# PF3D7_0314400 (Serine/threonine-protein phosphatase), Plasmodium falciparum [O97259]

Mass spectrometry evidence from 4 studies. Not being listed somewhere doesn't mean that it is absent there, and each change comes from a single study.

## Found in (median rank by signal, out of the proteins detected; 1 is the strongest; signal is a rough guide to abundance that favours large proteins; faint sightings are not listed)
* stage V gametocytes: rank 1400 of 2300 (1 study)
* cultured cells: rank 2000 of 3800 (2 studies, 1800 to 2100)
* asexual blood stage (Plasmodium falciparum with Homo sapiens): rank 2700 of 5900 (1 study)

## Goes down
* GID2 knockout vs wild type [Plasmodium falciparum parasites in cultured human red blood cells, whole cell lysate]: 1.9-fold (n=5)
* DPL deletion vs wild type, day 9 [Plasmodium falciparum IGP2 gametocytes in cultured human red blood cells]: 2.1-fold (n=4)
* DPL deletion vs wild type, day 12 [Plasmodium falciparum IGP2 gametocytes in cultured human red blood cells]: 2.9-fold (n=4)